SALL3 – Sal-like protein 3 in Homo sapiens

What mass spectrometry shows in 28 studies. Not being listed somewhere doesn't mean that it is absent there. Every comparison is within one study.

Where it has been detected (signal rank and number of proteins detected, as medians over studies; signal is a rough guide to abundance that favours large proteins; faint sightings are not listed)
- pluripotent stem cells | rank 1700 of 5600 (1 study)
- iPSC-derived neurons | rank 2200 of 7500 (2 studies, 1000 to 3400)
- stem cell-derived cerebral organoids | rank 2900 of 5600 (1 study)
- embryoid bodies | rank 3400 of 7200 (1 study)
- induced pluripotent stem cells | rank 3600 of 7700 (8 studies, middle half 2100 to 4400)
- trophectoderm-like cells | rank 4000 of 8600 (1 study)
- embryonic stem cells | rank 4100 of 7200 (3 studies, 2500 to 5100)
- HAP1 cells | rank 5200 of 7600 (3 studies, 2700 to 5600)
- iPSC-derived dopaminergic neurons | rank 5600 of 8800 (1 study)

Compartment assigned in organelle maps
- nucleus | iNeurons

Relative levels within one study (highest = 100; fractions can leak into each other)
- embryoid bodies 100, induced pluripotent stem cells 52, foreskin fibroblasts 15

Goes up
- embryoid bodies differentiated from human hi12 iPSCs vs human hi12 induced pluripotent stem cells | embryoid bodies vs iPSCs | 1.9x (n=3)

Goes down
- 10-week cortical organoids differentiated from human induced pluripotent stem cells vs human induced pluripotent stem cells (UCLiOO017-A-1 line) | cortical organoids (IDMA medium) vs undifferentiated iPSCs | quantified only in iPSC (n=3)
- embryoid bodies differentiated from human H9 embryonic stem cells vs human H9 embryonic stem cells | embryoid body differentiation vs undifferentiated stem cells | 1.4x (n=3)
- embryoid bodies differentiated from human HS980 embryonic stem cells vs human HS980 embryonic stem cells | embryoid body differentiation vs undifferentiated stem cells | 2x (n=3)
- human H9 embryonic stem cells grown on Matrigel after passage on mouse feeder fibroblasts | DAP5 shRNA knockdown vs non-targeting shRNA | 2x (n=4)
- induced hepatocytes differentiated from human iPSCs in culture vs human induced pluripotent stem cells | induced hepatocytes vs iPSCs, both control | quantified only in iPSC control (n=5)
- human hiPSC-derived Ngn2-induced neurons vs human hiPSCs | Ngn2-induced neurons (18 days) vs hiPSCs | 2.2x (n=2)
- H9 human embryonic stem cells differentiating into induced neurons by NGN2 induction | day 6 vs day 0 of neuronal differentiation | 1.4x (n=2)
- H9 human embryonic stem cells differentiating into induced neurons by NGN2 induction | day 8 vs day 0 of neuronal differentiation | 1.7x (n=2)
- H9 human embryonic stem cells differentiating into induced neurons by NGN2 induction | day 10 vs day 0 of neuronal differentiation | 2.6x (n=2)
- H9 human embryonic stem cells differentiating into induced neurons by NGN2 induction | day 12 vs day 0 of neuronal differentiation | 3x (n=2)
- human iPSC-derived cells carrying doxycycline-inducible NGN2, cultured feeder-free | day 7 of neuronal induction vs undifferentiated iPSCs | 4.7x (n=3)
- human iPSC-derived cells carrying doxycycline-inducible NGN2, cultured feeder-free | day 14 of neuronal induction vs undifferentiated iPSCs | 5.6x (n=3)
- human ChiPS4 induced pluripotent stem cells | ML792 (400 nM, 48 h) vs DMSO vehicle | 2.1x (n=4)
- human naive pluripotent stem cells differentiated in 2D culture toward trophectoderm | 2% DMSO vs N2B27 medium without DMSO | 2.2x
- human UM-Chor1 chordoma cells expressing Cas9 | TBXT-inhibiting DARPin D4 vs control DARPin E3_5, both with IGFBP3 knockout | quantified only in IGFBP3 KO (n=3)

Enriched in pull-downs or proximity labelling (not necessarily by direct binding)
- anti-FLAG pull-downs from human HAP1 cells | HDAC1-FLAG pull-down vs control pull-down | 54x (n=3)
- streptavidin pull-downs from human HEK293T cells transiently expressing BirA* fusion proteins | BirA*-PHF21A pull-down vs BirA*-NLS | quantified only in PHF21A bait (n=3)
- streptavidin pull-downs of biotinylated proteins from human HEK293T cells expressing miniTurbo fusions | MAFG miniTurbo pull-down (DMSO) vs NLS-miniTurbo control | 8.9x (n=2)
- anti-FLAG pull-downs from nuclear extract of human induced pluripotent stem cells | MBD3-3xFLAG pull-down vs untagged control pull-down | 200x (n=3)

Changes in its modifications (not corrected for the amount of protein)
- S1177 phosphorylation (Q9BXA9): human BL-2 Burkitt lymphoma cells | 30 min anti-IgM stimulation vs unstimulated, both with DMSO solvent | 1.4x higher (n=2)
- S1268 phosphorylation (Q9BXA9): human pluripotent stem cells differentiating into cerebral organoids | 4 days vs 0 min of differentiation | 1.8x higher (n=4)
- S919 phosphorylation (Q9BXA9): human pluripotent stem cells differentiating into cerebral organoids | 4 days vs 0 min of differentiation | 1.7x higher (n=4)
- S940 phosphorylation (Q9BXA9): human pluripotent stem cells differentiating into cerebral organoids | 4 days vs 0 min of differentiation | 1.8x higher (n=4)